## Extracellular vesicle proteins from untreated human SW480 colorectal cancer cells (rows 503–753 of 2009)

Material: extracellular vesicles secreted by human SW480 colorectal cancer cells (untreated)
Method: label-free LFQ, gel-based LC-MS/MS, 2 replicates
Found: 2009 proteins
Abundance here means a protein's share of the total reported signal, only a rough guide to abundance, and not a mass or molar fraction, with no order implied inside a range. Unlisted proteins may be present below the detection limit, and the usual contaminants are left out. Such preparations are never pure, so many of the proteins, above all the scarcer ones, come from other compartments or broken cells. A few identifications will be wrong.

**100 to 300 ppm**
gene_name,description,usual_location
ABCB1/ABCB4/ABCB11,ATP-dependent translocase ABCB1,cell membrane and apical cell membrane
ACACA,Acetyl-CoA carboxylase 1,cytoplasm and cytosol
ACAT2,"Acetyl-CoA acetyltransferase, cytosolic",cytoplasm and cytosol
ACO1,Cytoplasmic aconitate hydratase,cytoplasm and cytosol
ACOT7,Cytosolic acyl coenzyme A thioester hydrolase,cytoplasm and cytosol
ACSS2,"Acetyl-coenzyme A synthetase, cytoplasmic",cytoplasm and cytosol
ACTL6A/ACTL6B,Actin-like protein 6A,nucleus
ACTR1A,Alpha-centractin,cytoplasm and cytoskeleton
ADSL,Adenylosuccinate lyase,
AHCYL1,S-adenosylhomocysteine hydrolase-like protein 1,endoplasmic reticulum and cytoplasm
AHSA1,Activator of 90 kDa heat shock protein ATPase homolog 1,cytoplasm and cytosol
ALDH9A1,4-trimethylaminobutyraldehyde dehydrogenase,cytoplasm and cytosol
ALDOC,Fructose-bisphosphate aldolase C,
AP2M1,AP-2 complex subunit mu,cell membrane and membrane
APP,Amyloid-beta precursor protein,cell membrane and membrane
ARCN1,Coatomer subunit delta,cytoplasm and Golgi
ARHGDIA,Rho GDP-dissociation inhibitor 1,cytoplasm
ARPC2,Actin-related protein 2/3 complex subunit 2,cytoplasm and cytoskeleton
ARRDC1,Arrestin domain-containing protein 1,cell membrane
ATP6AP2,Renin receptor,endoplasmic reticulum and lysosome
ATP6V1B2,"V-type proton ATPase subunit B, brain isoform",apical cell membrane and melanosome
BAIAP2,BAR/IMD domain-containing adapter protein 2,cytoplasm and membrane
BUB3,Mitotic checkpoint protein BUB3,nucleus and chromosome
CAPG,Macrophage-capping protein,nucleus and cytoplasm
CAPN2,Calpain-2 catalytic subunit,cytoplasm and cell membrane
CAPZA2,F-actin-capping protein subunit alpha-2,
CARS1,"Cysteine--tRNA ligase, cytoplasmic",cytoplasm
CD109,CD109 antigen,cell membrane
CD276,CD276 antigen,membrane
CD46,Membrane cofactor protein,cytoplasmic vesicle and secretory vesicle
CD59,CD59 glycoprotein,cell membrane and secreted
CD82,CD82 antigen,cell membrane and cytoplasmic vesicle
CEP55,Centrosomal protein of 55 kDa,cytoplasm and cytoskeleton
CHI3L1,Chitinase-3-like protein 1,secreted and extracellular space
CHID1,Chitinase domain-containing protein 1,secreted and lysosome
CHMP2B,Charged multivesicular body protein 2b,cytoplasm and cytosol
CHMP5,Charged multivesicular body protein 5,cytoplasm and cytosol
CLSTN2,Calsyntenin-2,postsynaptic cell membrane and endoplasmic reticulum
CMAS,N-acylneuraminate cytidylyltransferase,nucleus
COPB1,Coatomer subunit beta,cytoplasm and Golgi
COPG1,Coatomer subunit gamma-1,cytoplasm and Golgi
COPS4,COP9 signalosome complex subunit 4,cytoplasm and nucleus
CORO1B,Coronin-1B,cytoplasm and cytoskeleton
COTL1,Coactosin-like protein,cytoplasm and cytoskeleton
CRABP2,Cellular retinoic acid-binding protein 2,cytoplasm and endoplasmic reticulum
CS,"Citrate synthase, mitochondrial",mitochondrion
CSNK1G3,Casein kinase I isoform gamma-3,cytoplasm
CST7,Cystatin-F,secreted and cytoplasm
CTSZ,Cathepsin Z,lysosome
CUL4B,Cullin-4B,cytoplasm and nucleus
CYBRD1,Plasma membrane ascorbate-dependent reductase CYBRD1,cell membrane and apical cell membrane
CYRIB/CYRIA,CYFIP-related Rac1 interactor B,membrane and mitochondrion
DAG1,Dystroglycan 1,secreted and extracellular space
DDR1/DDR2,Epithelial discoidin domain-containing receptor 1,cell membrane and secreted
DDX21/DDX50,Nucleolar RNA helicase 2,nucleus and nucleolus
DDX3X/DDX3Y/DDX4,ATP-dependent RNA helicase DDX3X,cell membrane and nucleus
DHX15,ATP-dependent RNA helicase DHX15,nucleus and nucleolus
DIS3,Exosome complex exonuclease RRP44,cytoplasm and nucleus
DKC1,H/ACA ribonucleoprotein complex subunit DKC1,nucleus and nucleolus
DNAJA2,DnaJ homolog subfamily A member 2,membrane
DNAJB1,DnaJ homolog subfamily B member 1,cytoplasm and nucleus
DPP3,Dipeptidyl peptidase 3,cytoplasm and cytosol
DSTN,Destrin,
EEF1B2,Elongation factor 1-beta,
EIF2A,Eukaryotic translation initiation factor 2A,
EIF2S2,Eukaryotic translation initiation factor 2 subunit 2,cytoplasm and cytosol
EIF3E,Eukaryotic translation initiation factor 3 subunit E,cytoplasm and nucleus
EIF3F,Eukaryotic translation initiation factor 3 subunit F,cytoplasm
EIF5,Eukaryotic translation initiation factor 5,cytoplasm
EIF5A/EIF5AL1/EIF5A2,Eukaryotic translation initiation factor 5A-1,cytoplasm and nucleus
EIF5B,Eukaryotic translation initiation factor 5B,cytoplasm
ENTPD8,Ectonucleoside triphosphate diphosphohydrolase 8,cell membrane
EPHA4,Ephrin type-A receptor 4,cell membrane and cell projection
ERP44,Endoplasmic reticulum resident protein 44,endoplasmic reticulum
ERVMER34-1,Endogenous retroviral envelope protein HEMO,cell membrane and secreted
FABP5/FABP5P3,Fatty acid-binding protein 5,cytoplasm and nucleus
FARP1,"FERM, ARHGEF and pleckstrin domain-containing protein 1",cell membrane and synapse
FARSB,Phenylalanine--tRNA ligase beta subunit,cytoplasm
FAS,Tumor necrosis factor receptor superfamily member 6,cell membrane and membrane raft
FAT1,Protocadherin Fat 1,cell membrane and nucleus
FBL,rRNA 2'-O-methyltransferase fibrillarin,nucleus and nucleolus
FEN1,Flap endonuclease 1,nucleus and nucleolus
FGF19,Fibroblast growth factor 19,secreted
FGFBP3,Fibroblast growth factor-binding protein 3,secreted
FLOT1,Flotillin-1,cell membrane and endosome
FLOT2,Flotillin-2,cell membrane and membrane
FTH1,Ferritin heavy chain,cytoplasm and lysosome
FUBP1,Far upstream element-binding protein 1,nucleus
FUS,RNA-binding protein FUS,nucleus
GLOD4,Glyoxalase domain-containing protein 4,mitochondrion
GNAI1,Guanine nucleotide-binding protein G(i) subunit alpha-1,nucleus and cytoplasm
GNAO1,Guanine nucleotide-binding protein G(o) subunit alpha,cell membrane and membrane
GNAQ,Guanine nucleotide-binding protein G(q) subunit alpha,cell membrane and Golgi
GNPDA1,Glucosamine-6-phosphate deaminase 1,cytoplasm
GOLM1,Golgi membrane protein 1,Golgi
GPRC5C,G-protein coupled receptor family C group 5 member C,cell membrane and cytoplasmic vesicle membrane
GRHPR,Glyoxylate reductase/hydroxypyruvate reductase,
GRK6/GRK4,G protein-coupled receptor kinase 6,membrane
GSPT1/GSPT2,Eukaryotic peptide chain release factor GTP-binding subunit ERF3A,
GSTO1,Glutathione S-transferase omega-1,cytoplasm and cytosol
HEATR1,HEAT repeat-containing protein 1,nucleus and nucleolus
HGS,Hepatocyte growth factor-regulated tyrosine kinase substrate,cytoplasm and early endosome membrane
HK1/HK3,Hexokinase-1,mitochondrion and cytoplasm
HNRNPAB,Heterogeneous nuclear ribonucleoprotein A/B,nucleus and cytoplasm
HNRNPM,Heterogeneous nuclear ribonucleoprotein M,nucleus and nucleolus
HNRNPR,Heterogeneous nuclear ribonucleoprotein R,nucleus and microsome
HNRNPUL2,Heterogeneous nuclear ribonucleoprotein U-like protein 2,nucleus
HSP90AB2P,Putative heat shock protein HSP 90-beta 2,cytoplasm
HSPB1,Heat shock protein beta-1,cytoplasm and nucleus
IDE,Insulin-degrading enzyme,cytoplasm and cytosol
IGF1R,Insulin-like growth factor 1 receptor,cell membrane
IGF2BP1,Insulin-like growth factor 2 mRNA-binding protein 1,nucleus and cytoplasm
ILK,Scaffold protein ILK,cell junction and focal adhesion
KARS1,Lysine--tRNA ligase,cytoplasm and cytosol
KCNJ5/KCNJ6,G protein-activated inward rectifier potassium channel 4,membrane
KHDRBS1/KHDRBS2,"KH domain-containing, RNA-binding, signal transduction-associated protein 1",nucleus and cytoplasm
KHSRP,Far upstream element-binding protein 2,nucleus and cytoplasm
LAMA3,Laminin subunit alpha-3,secreted and extracellular space
LAMB3,Laminin subunit beta-3,secreted and extracellular space
LAP3,Cytosol aminopeptidase,cytoplasm
LASP1,LIM and SH3 domain protein 1,cytoplasm and cell cortex
LDLR,Low-density lipoprotein receptor,cell membrane and membrane
LGALS1,Galectin-1,secreted and extracellular space
LOXL2,Lysyl oxidase homolog 2,secreted and extracellular space
LRRC8A,Volume-regulated anion channel subunit LRRC8A,cell membrane and lysosome
LTBP3,Latent-transforming growth factor beta-binding protein 3,secreted and extracellular space
LTBP4,Latent-transforming growth factor beta-binding protein 4,secreted and extracellular space
LYN,Tyrosine-protein kinase Lyn,cell membrane and nucleus
MAPRE1,Microtubule-associated protein RP/EB family member 1,cytoplasm and cytoskeleton
MATR3,Matrin-3,nucleus
MCM5,DNA replication licensing factor MCM5,nucleus and chromosome
MCM6,DNA replication licensing factor MCM6,nucleus and chromosome
MDH2,"Malate dehydrogenase, mitochondrial",mitochondrion
MELTF,Melanotransferrin,cell membrane
MINK1,Misshapen-like kinase 1,cytoplasm and postsynaptic density
MPZL1,Myelin protein zero-like protein 1,membrane
MPZL2,Myelin protein zero-like protein 2,membrane
MYG1,MYG1 exonuclease,nucleus and nucleoplasm
NAA15/NAA16,"N-alpha-acetyltransferase 15, NatA auxiliary subunit",cytoplasm and nucleus
NAP1L1,Nucleosome assembly protein 1-like 1,nucleus and melanosome
NAPG,Gamma-soluble NSF attachment protein,membrane and Golgi
NCKAP1/NCKAP1L,Nck-associated protein 1,cell membrane and cell projection
NOTCH1,Neurogenic locus notch homolog protein 1,cell membrane and late endosome membrane
NPC2,NPC intracellular cholesterol transporter 2,secreted and endoplasmic reticulum
NUDC,Nuclear migration protein nudC,cytoplasm and cytoskeleton
PAK2,Serine/threonine-protein kinase PAK 2,cytoplasm and nucleus
PALD1,Paladin,cytoplasm and cytosol
PCDHAC2,Protocadherin alpha-C2,cell membrane
PDIA4,Protein disulfide-isomerase A4,endoplasmic reticulum and melanosome
PDXK,Pyridoxal kinase,cytoplasm and cytosol
PEBP1,Phosphatidylethanolamine-binding protein 1,cytoplasm
PFAS,Phosphoribosylformylglycinamidine synthase,cytoplasm
PFKM,"ATP-dependent 6-phosphofructokinase, muscle type",cytoplasm
PFKP,"ATP-dependent 6-phosphofructokinase, platelet type",cytoplasm
PI4KA/PI4KAP2/PI4KAP1,Phosphatidylinositol 4-kinase alpha,cytoplasm and cell membrane
PITPNB,Phosphatidylinositol transfer protein beta isoform,Golgi and endoplasmic reticulum
PLCB3,"1-phosphatidylinositol 4,5-bisphosphate phosphodiesterase beta-3",cytoplasm and membrane
PNP,Purine nucleoside phosphorylase,cytoplasm
PODXL,Podocalyxin,apical cell membrane and cell projection
PPAT,Amidophosphoribosyltransferase,
PPP1CB,Serine/threonine-protein phosphatase PP1-beta catalytic subunit,cytoplasm and nucleus
PPP2CA,Serine/threonine-protein phosphatase 2A catalytic subunit alpha isoform,cytoplasm and nucleus
PRDX2,Peroxiredoxin-2,cytoplasm
PRDX6,Peroxiredoxin-6,cytoplasm and lysosome
PRKAR2A/PRKAR2B,cAMP-dependent protein kinase type II-alpha regulatory subunit,cytoplasm and cell membrane
PRPS1,Ribose-phosphate pyrophosphokinase 1,
PSMA4,Proteasome subunit alpha type-4,cytoplasm and nucleus
PSMC3,26S proteasome regulatory subunit 6A,cytoplasm and nucleus
PSMD5,26S proteasome non-ATPase regulatory subunit 5,
PSMD8,26S proteasome non-ATPase regulatory subunit 8,
PSME2,Proteasome activator complex subunit 2,
PTPRA,Receptor-type tyrosine-protein phosphatase alpha,cell membrane and cell junction
PTTG1IP,Pituitary tumor-transforming gene 1 protein-interacting protein,membrane and cytoplasm
QPCT,Glutaminyl-peptide cyclotransferase,secreted
RAB10/RAB15,Ras-related protein Rab-10,cytoplasmic vesicle membrane and Golgi
RAB11B/RAB11A,Ras-related protein Rab-11B,recycling endosome membrane and cytoplasmic vesicle
RAB1B/RAB1C,Ras-related protein Rab-1B,cytoplasm and membrane
RAB35/RAB30/RAB37,Ras-related protein Rab-35,cell membrane and membrane
RAB7A,Ras-related protein Rab-7a,cytoplasmic vesicle and phagosome membrane
RALY,RNA-binding protein Raly,nucleus
RANBP1,Ran-specific GTPase-activating protein,
RAP2B,Ras-related protein Rap-2b,recycling endosome membrane
RASA3,Ras GTPase-activating protein 3,cell membrane
RBBP4,Histone-binding protein RBBP4,nucleus and chromosome
RCC1,Regulator of chromosome condensation,nucleus and chromosome
RCN1,Reticulocalbin-1,endoplasmic reticulum
RHOA,Transforming protein RhoA,cell membrane and cytoplasm
RNF213,E3 ubiquitin-protein ligase RNF213,cytoplasm and cytosol
RPL13,Large ribosomal subunit protein eL13,cytoplasm
RPS11,Small ribosomal subunit protein uS17,cytoplasm and nucleus
RSL1D1,Ribosomal L1 domain-containing protein 1,nucleus and nucleolus
S100A10,Protein S100-A10,
S100A11,Protein S100-A11,cytoplasm and nucleus
SBDS,Ribosome maturation protein SBDS,cytoplasm and nucleus
SDC4,Syndecan-4,membrane and secreted
SDF4,45 kDa calcium-binding protein,Golgi and cytoplasm
SEPTIN11,Septin-11,cytoplasm and cytoskeleton
SERPINB6,Serpin B6,cytoplasm
SERPINH1,Serpin H1,endoplasmic reticulum
SF3A1,Splicing factor 3A subunit 1,nucleus
SF3B2,Splicing factor 3B subunit 2,nucleus
SLC19A1,Reduced folate transporter,cell membrane and apical cell membrane
SLC1A4,Neutral amino acid transporter A,membrane and melanosome
SLC38A5,Sodium-coupled neutral amino acid transporter 5,cell membrane
SLC39A10,Zinc transporter ZIP10,cell membrane and apical cell membrane
SLC39A14,Metal cation symporter ZIP14,cell membrane and apical cell membrane
SMC2,Structural maintenance of chromosomes protein 2,nucleus and cytoplasm
SMC3,Structural maintenance of chromosomes protein 3,nucleus and chromosome
SMC4,Structural maintenance of chromosomes protein 4,nucleus and cytoplasm
SNRPD2,Small nuclear ribonucleoprotein Sm D2,cytoplasm and cytosol
SNTB1,Beta-1-syntrophin,cell membrane and sarcolemma
SOD1,Superoxide dismutase [Cu-Zn],cytoplasm and nucleus
SPINT1,Kunitz-type protease inhibitor 1,secreted and cytoplasm
SRM,Spermidine synthase,
SRSF7,Serine/arginine-rich splicing factor 7,nucleus and cytoplasm
SSB,Lupus La protein,nucleus
SSRP1,FACT complex subunit SSRP1,nucleus and nucleolus
STAMBP,STAM-binding protein,nucleus and membrane
STK26,Serine/threonine-protein kinase 26,cytoplasm and Golgi
STX3,Syntaxin-3,apical cell membrane and nucleus
SULF2,Extracellular sulfatase Sulf-2,endoplasmic reticulum and Golgi
SYPL1,Synaptophysin-like protein 1,cytoplasmic vesicle membrane and melanosome
TAGLN2/TAGLN3,Transgelin-2,
TES,Testin,cytoplasm and cell junction
TGFB1,Transforming growth factor beta-1 proprotein,secreted and extracellular space
THOP1,Thimet oligopeptidase,cytoplasm
TIMP2,Metalloproteinase inhibitor 2,secreted
TNPO1,Transportin-1,cytoplasm and nucleus
TOLLIP,Toll-interacting protein,cytoplasm and endosome
TOP2A,DNA topoisomerase 2-alpha,cytoplasm and nucleus
TPBG,Trophoblast glycoprotein,cell membrane
TTLL12,Tubulin--tyrosine ligase-like protein 12,cytoplasm and midbody
TUBA1C,Tubulin alpha-1C chain,cytoplasm and cytoskeleton
TUBA4A,Tubulin alpha-4A chain,cytoplasm and cytoskeleton
UBA2,SUMO-activating enzyme subunit 2,cytoplasm and nucleus
UBR4,E3 ubiquitin-protein ligase UBR4,cytoplasm and cytoskeleton
UNC45A,Protein unc-45 homolog A,cytoplasm and perinuclear region
UPF1,Regulator of nonsense transcripts 1,cytoplasm and p-body
USO1/DENND4C,General vesicular transport factor p115,cytoplasm and cytosol
USP14,Ubiquitin carboxyl-terminal hydrolase 14,cytoplasm and cell membrane
USP47,Ubiquitin carboxyl-terminal hydrolase 47,cytoplasm
USP5,Ubiquitin carboxyl-terminal hydrolase 5,cytoplasm and stress granule
USP7,Ubiquitin carboxyl-terminal hydrolase 7,nucleus and cytoplasm
USP9X,Ubiquitin carboxyl-terminal hydrolase 9X,cytoplasm and cytosol
VARS1,Valine--tRNA ligase,
VTA1,Vacuolar protein sorting-associated protein VTA1 homolog,cytoplasm and endosome membrane
WNT6,Protein Wnt-6,secreted and extracellular space
XPO7,Exportin-7,cytoplasm and nucleus
YARS1,"Tyrosine--tRNA ligase, cytoplasmic",cytoplasm and nucleus
YBX1,Y-box-binding protein 1,cytoplasm and nucleus
ZDHHC5,Palmitoyltransferase ZDHHC5,cell membrane and synapse